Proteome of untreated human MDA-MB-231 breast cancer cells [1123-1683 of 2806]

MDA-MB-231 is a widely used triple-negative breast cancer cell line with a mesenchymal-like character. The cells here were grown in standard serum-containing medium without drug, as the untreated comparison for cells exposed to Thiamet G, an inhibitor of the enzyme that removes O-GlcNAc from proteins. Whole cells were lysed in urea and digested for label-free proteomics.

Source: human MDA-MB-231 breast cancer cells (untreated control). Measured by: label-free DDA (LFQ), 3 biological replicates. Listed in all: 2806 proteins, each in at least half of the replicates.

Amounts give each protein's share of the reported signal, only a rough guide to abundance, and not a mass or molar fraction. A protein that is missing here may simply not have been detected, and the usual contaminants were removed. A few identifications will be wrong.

gene name	amount (ppm)	found in
NEXN	110	3/3
TNFRSF10B	110	3/3
ANP32B	110	3/3
INTS3	110	3/3
VPS35	110	3/3
FKBP8	110	3/3
DNAJC3	110	3/3
SURF4	110	3/3
KIF11	110	3/3
UBE2M	110	3/3
NUP153	110	3/3
HAX1	110	3/3
MRPL1	110	3/3
MUC5B	110	3/3
HDGFL2	110	3/3
DR1	110	3/3
MRPL21	110	3/3
SPCS3	110	3/3
PSAT1	110	3/3
NOLC1	110	3/3
PSMB4	110	3/3
GALNT7	110	3/3
TST	110	3/3
SMARCC1	110	3/3
GLB1	110	3/3
NIPSNAP1	110	3/3
NCBP1	110	3/3
PES1	110	3/3
SF3A1	110	3/3
MRPL50	110	3/3
WDR74	110	3/3
PFAS	110	3/3
MRPL45	110	3/3
G3BP2	110	3/3
EEF1E1	110	3/3
SERINC1	110	3/3
ACAA1	110	3/3
NUTF2	110	3/3
ALDH2	110	3/3
UXS1	110	3/3
NUP54	110	3/3
LAPTM4A	110	3/3
YBX3	110	3/3
IGF2BP2	110	3/3
NOP16	110	3/3
PURA	110	3/3
ARFGAP1	110	3/3
IFIT3	110	3/3
DNM1L	110	3/3
VPS4B	110	3/3
MRPS18B	110	3/3
NUP107	110	3/3
NPTN	110	3/3
TLN2	110	3/3
RANGAP1	110	3/3
PURB	110	3/3
WDR82	110	3/3
ACOT8	110	3/3
POLR2H	110	3/3
DPY30	110	3/3
DYNLRB1	110	3/3
ARL6IP5	110	3/3
SNAP23	110	3/3
KPNA3	100	3/3
CELF1	100	3/3
SAFB2	100	3/3
RCC1	100	3/3
PSMB2	100	3/3
CPNE1	100	3/3
EIF3B	100	3/3
TSPYL1	100	2/3
TRIP11	100	3/3
VPS28	100	3/3
NUP85	100	3/3
DYNC1LI1	100	3/3
SNX3	100	3/3
AXL	100	3/3
SYNPO	100	3/3
NIBAN2	100	3/3
EIF2AK2	100	3/3
ICAM1	100	3/3
EIF3A	100	3/3
MUC5AC	100	3/3
ACBD3	100	3/3
GTPBP4	100	3/3
CAPRIN1	100	3/3
SP100	100	3/3
CMPK1	100	3/3
ZYX	100	3/3
XPO1	100	3/3
HADH	100	3/3
PABPC4	100	3/3
CCDC12	100	3/3
PPT1	100	3/3
AP1B1	100	3/3
MRPL37	100	3/3
FKBP9	100	3/3
ALDH3A2	100	3/3
ANTXR2	100	3/3
IGF2R	100	3/3
PVR	100	3/3
ATP6V1A	100	3/3
AQR	100	3/3
MRPS22	100	3/3
SNX6	100	3/3
DAP3	100	3/3
CD276	100	3/3
DUT	100	3/3
EIF3I	100	3/3
POLDIP2	100	3/3
PSMC5	100	3/3
SUCLA2	99	3/3
SEC31A	99	3/3
PYGB	99	3/3
CNPY3	99	3/3
GPX1	99	3/3
PPP1CC	99	3/3
ECHDC1	98	3/3
BCAS2	98	3/3
PKP2	98	3/3
RRBP1	98	3/3
FXR1	98	3/3
GLS	98	3/3
ETF1	98	3/3
SNRNP70	98	3/3
NCOA5	98	3/3
CHERP	97	3/3
APP	97	3/3
NAP1L4	97	3/3
LRP10	97	3/3
FERMT2	97	3/3
TNS3	97	3/3
SF1	97	3/3
TMED4	97	2/3
CDK1	96	3/3
SVIL	96	3/3
PARVA	96	3/3
BIRC5	96	3/3
ARL1	96	3/3
POR	96	3/3
CAST	96	3/3
RBX1	96	3/3
SRRT	96	3/3
PYCR1	96	3/3
MRPL54	96	3/3
CPT2	96	3/3
CD274	96	3/3
TP53BP1	96	3/3
ARMC1	96	3/3
ADH5	95	3/3
MAP2K2	95	3/3
SRSF2	95	2/3
PPP1R9B	95	3/3
ARF6	95	3/3
RAP2B	95	3/3
DIABLO	95	3/3
MAP1B	94	3/3
TOMM70	94	3/3
SCAMP3	94	3/3
RDX	94	3/3
PGLS	94	3/3
CPSF3	94	3/3
CDC40	94	3/3
MAN1A2	94	3/3
RAVER1	94	3/3
ETHE1	93	3/3
BCAT1	93	3/3
SRSF5	93	3/3
MOB4	93	3/3
MTHFD1L	93	3/3
MRE11	93	3/3
ELOC	93	3/3
MYCBP	93	3/3
RCOR1	93	3/3
NEDD8	93	2/3
ITGAV	93	3/3
EIF4A2	93	3/3
DNAJC19	93	2/3
ZMPSTE24	93	3/3
KPNA4	92	3/3
NSA2	92	3/3
RRP1	92	3/3
OTUB1	92	3/3
RPL38	92	2/3
TFAM	92	3/3
PSMD7	92	3/3
UGCG	92	3/3
YES1	92	3/3
HNRNPH2	92	3/3
MCU	92	3/3
GYS1	92	2/3
ACSL1	91	3/3
ZFYVE16	91	3/3
USP7	91	3/3
PELP1	91	3/3
GRHPR	91	3/3
EPS8L2	91	3/3
GNPAT	91	3/3
SSB	90	3/3
DNAJB1	90	3/3
TRIM23	90	3/3
P4HA2	90	3/3
SH3BP4	90	3/3
MGST1	90	3/3
JAKMIP3	90	2/3
MAP4	90	3/3
FAM98B	90	3/3
CUTA	90	3/3
RPS18	90	3/3
PSMD13	90	3/3
EIF3M	89	3/3
RABL3	89	3/3
RPL35A	89	3/3
ATP6V1E1	89	3/3
DBI	89	3/3
LYPLA1	89	3/3
ESYT2	89	3/3
CPSF6	89	3/3
SMU1	89	3/3
CCAR2	89	3/3
PFDN5	89	3/3
HACL1	89	3/3
ACAT2	88	3/3
NPEPPS	88	3/3
PGD	88	3/3
UBE2I	88	3/3
STX6	88	3/3
MRPL13	88	3/3
NDRG1	88	3/3
AKAP1	88	3/3
NPLOC4	88	3/3
VTA1	88	3/3
YLPM1	88	3/3
UCHL3	88	3/3
LAMB2	88	3/3
TAF15	87	3/3
GMPS	87	3/3
YIF1B	87	3/3
MRPL10	87	3/3
SF3A2	87	3/3
SLC7A11	87	3/3
PPP1R12A	86	3/3
NEDD4	86	3/3
PDXK	86	3/3
AKAP8L	86	3/3
PARN	86	3/3
MRPL28	86	3/3
TMEM192	85	3/3
SMARCE1	85	3/3
SEC11A	85	3/3
ACTR1B	85	3/3
GNAI1	84	3/3
TM9SF1	84	3/3
TGM2	84	3/3
LPCAT1	84	3/3
EIF3F	84	3/3
FEN1	84	3/3
VARS1	84	3/3
PXDN	84	3/3
AASS	84	3/3
EDIL3	84	3/3
DDX19B	84	3/3
EIF4E	84	3/3
CAPN1	84	3/3
NAXE	83	3/3
NSDHL	83	3/3
GFM1	83	3/3
CCAR1	83	3/3
TFG	83	3/3
STMN2	83	3/3
RPL35	83	3/3
NUDC	83	3/3
MRPL4	83	3/3
LSM7	83	3/3
CAMK2D	83	3/3
EPN1	82	3/3
HMGCL	82	3/3
ADSS2	82	3/3
MRPL24	82	3/3
RAB18	82	3/3
HDGF	82	3/3
CMC2	82	3/3
ADAR	82	3/3
PRPS1	82	3/3
CSGALNACT2	82	3/3
EIF3H	82	3/3
SCRIB	82	3/3
MRPL39	82	3/3
PKP3	81	3/3
RRAS	81	3/3
PPP1R13L	81	3/3
PITRM1	81	3/3
SEC16A	81	3/3
TXN2	81	2/3
OCIAD1	81	3/3
ADAM9	81	3/3
ARPC4	81	3/3
SART3	81	3/3
ARHGEF2	81	3/3
STX4	81	3/3
ENO2	81	3/3
IPO9	81	3/3
PRPF31	81	3/3
SRSF11	80	3/3
GOLIM4	80	3/3
ESD	80	3/3
MTX1	80	3/3
TUBG1/TUBG2	80	3/3
THRAP3	80	3/3
SEPTIN10	80	3/3
MRPL11	80	3/3
IL6ST	80	3/3
KIF5B	79	3/3
NDUFA9	79	3/3
ESAM	79	3/3
MAGEC1	79	3/3
EIF3J	79	3/3
PDLIM5	79	3/3
ADAM10	79	3/3
LSM2	79	3/3
PYCR2	79	3/3
PPIL1	79	3/3
PDLIM7	79	3/3
AFG3L2	79	3/3
LYN	79	3/3
MMP24OS	78	3/3
MAP1LC3B/MAP1LC3B2/MAP1LC3A	78	3/3
CUX1	78	3/3
PI4K2A	78	3/3
ACSL5	78	3/3
UTP18	78	3/3
LSM8	78	2/3
LCP1	78	3/3
SLC30A7	78	3/3
TTLL12	78	3/3
CBR1	78	3/3
CHTOP	78	3/3
ANXA7	78	3/3
ZFPL1	77	3/3
TBCB	77	3/3
POLR1C	77	3/3
BDH1	77	3/3
RFC4	77	3/3
JPT1	77	3/3
MRPL44	77	3/3
TBL2	77	3/3
TMEM181	77	3/3
PTPN11	77	3/3
TRIP10	77	3/3
ARPC5L	77	3/3
SLC30A1	77	3/3
ITM2C	77	3/3
DOCK7	76	3/3
EMC3	76	3/3
SNTB1	76	3/3
BUB3	76	3/3
TPM2	76	3/3
EIF3G	76	3/3
NUDCD1	76	3/3
PSMD4	76	3/3
IARS2	76	3/3
PGM1	76	3/3
EIF4G1	76	3/3
ZW10	75	3/3
PHGDH	75	3/3
HMG20A	75	3/3
EMG1	75	3/3
NHERF2	75	3/3
UCHL5	75	3/3
ERGIC2	75	3/3
CRYBG1	75	3/3
OGT	75	3/3
MCCC2	74	3/3
SMN1	74	3/3
DNAJC11	74	3/3
MCCC1	74	3/3
VTI1A	74	3/3
PMPCB	74	3/3
TIMM23/TIMM23B	74	3/3
GSPT1	74	3/3
RAB8A	74	3/3
TNFRSF10A	73	3/3
NDUFS5	73	3/3
IFIT1	73	3/3
TRIP6	73	3/3
SKIC8	73	3/3
GOLGA7	73	3/3
DCTN1	73	3/3
RAD21	73	3/3
GDI1	73	3/3
CSRP1	73	3/3
HTATIP2	73	3/3
VAMP7	73	3/3
PDHX	73	3/3
TOR1AIP1	73	3/3
NOC3L	73	3/3
CTR9	72	3/3
CPT1A	72	3/3
TOR4A	72	3/3
PFDN2	72	2/3
UQCC2	72	3/3
UTP3	72	3/3
PPME1	72	3/3
DNAJB12	72	2/3
NDUFV2	72	3/3
SPG21	72	2/3
CNDP2	72	3/3
NPC2	72	3/3
HMOX2	71	3/3
SLC12A9	71	3/3
GRWD1	71	3/3
UMPS	71	3/3
SPRYD7	71	3/3
FLII	71	3/3
LIN7C	71	3/3
PHF5A	70	3/3
OSBP	70	3/3
PAFAH1B1	70	3/3
MRPS27	70	3/3
NCLN	70	3/3
MTHFD2	70	3/3
PSMD8	70	3/3
CYC1	70	3/3
APOO	70	3/3
PRRC1	70	3/3
PITPNB	70	3/3
HEBP1	69	3/3
LASP1	69	3/3
API5	69	3/3
EBF2/EBF3/EBF1	69	2/3
MARCKSL1	69	3/3
NUP58	69	3/3
TMEM87A	69	2/3
TNKS1BP1	69	3/3
CHORDC1	69	3/3
EIF4G2	69	3/3
GATD3	69	3/3
TMF1	69	3/3
USO1	69	3/3
CEBPZ	69	3/3
NT5C3A	69	3/3
NDUFB4	69	3/3
QKI	69	3/3
CYRIB	68	3/3
EPHX1	68	3/3
OS9	68	3/3
DNAJC5	68	3/3
CHAMP1	68	3/3
MBNL1	68	2/3
RNMT	68	3/3
RBMS2	68	3/3
TMEM126A	68	3/3
TRMT10C	68	3/3
TIMM29	68	3/3
PACSIN2	68	3/3
CSTF1	67	3/3
SENP3	67	3/3
IFNGR1	67	3/3
OXSR1	67	3/3
PUM2	67	3/3
ZCCHC8	67	3/3
ACOT13	67	3/3
ZNF185	67	3/3
TPM1	67	3/3
SEC61A1	67	3/3
DBNL	67	3/3
UBA5	67	3/3
SOAT1	67	3/3
POLR2C	67	3/3
DNAJC13	67	3/3
ERGIC1	67	3/3
CCDC47	67	3/3
HEXB	67	3/3
MRPL3	67	3/3
SFXN2	67	3/3
ASAH1	67	3/3
SRM	66	3/3
ASH2L	66	3/3
COX7A2L	66	2/3
TMEM59	66	3/3
MYBBP1A	66	3/3
SUMO2	66	3/3
NIFK	66	3/3
ACSS3	66	3/3
SNRPA1	66	3/3
AFG2A	66	3/3
IPO4	66	3/3
NOMO1	66	3/3
UACA	66	3/3
NOC2L	66	3/3
MAN1B1	66	3/3
COPS2	66	3/3
ZC3H18	66	3/3
CD2BP2	66	3/3
MEAK7	66	3/3
LSM3	66	3/3
IDE	66	3/3
DNAJA3	66	3/3
LARS1	66	3/3
EIF3E	65	3/3
MIX23	65	3/3
BCAT2	65	3/3
AP1G1	65	3/3
GLRX3	65	3/3
CD99L2	65	2/3
TYSND1	65	3/3
NUDT2	65	3/3
MRPL15	65	3/3
FARSA	65	3/3
GLE1	65	3/3
GOLGA4	65	3/3
RP2	65	3/3
CTPS1	65	3/3
APLP2	65	3/3
NUCB1	64	3/3
RANBP2	64	3/3
TSN	64	3/3
RPL18A	64	3/3
PRPF38A	64	3/3
ERGIC3	64	3/3
RINT1	64	3/3
SEC63	64	3/3
GFPT1	64	3/3
ARPC3	64	3/3
MRPL43	64	3/3
UBE2K	64	3/3
NDUFB1	64	2/3
YARS2	64	3/3
STRN3	64	3/3
EHD2	64	3/3
RAD50	64	3/3
MRPS6	64	3/3
MT2A/MT1M/MT1G	63	3/3
ASS1	63	3/3
PSMD5	63	3/3
FXR2	63	3/3
CLINT1	63	3/3
NOL10	63	3/3
HM13	63	3/3
SLC27A4	63	3/3
ANXA3	63	3/3
CUL4B	63	3/3
ATP2C1	63	3/3
CHID1	63	3/3
NUP42	63	3/3
LAS1L	63	3/3
EIF3C/EIF3CL	63	3/3
RAP1A	63	3/3
RPF2	63	3/3
XRN2	63	3/3
CROT	63	3/3
ARFRP1	63	3/3
LYPLA2	63	2/3
TMEM115	63	3/3
EIF2B2	63	3/3
DHCR24	63	3/3
PRXL2A	63	3/3
TTC38	62	3/3
DCXR	62	3/3
BOLA2	62	3/3
SRRM1	62	3/3